**Snrpn Small nuclear ribonucleoprotein-associated protein N, Rattus norvegicus [P63164]**

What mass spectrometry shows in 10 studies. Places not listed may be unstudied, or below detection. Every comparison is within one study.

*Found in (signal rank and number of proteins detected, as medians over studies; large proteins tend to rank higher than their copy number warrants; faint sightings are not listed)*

INS-1 832/13 cells; no. 260 of 3200 (1 study)
PC12 cells; no. 450 of 3600 (1 study)
bone marrow mesenchymal stromal cells; no. 700 of 7300 (1 study)
R28 cells; no. 980 of 4200 (1 study)
neurointermediate lobe of pituitary; no. 2700 of 7400 (2 studies, 2400 to 3100)
thymus; no. 2300 of 3800 (1 study)
heart; no. 2400 of 4000 (1 study)
cardiomyocytes; no. 2800 of 4700 (2 studies, 2700 to 3000)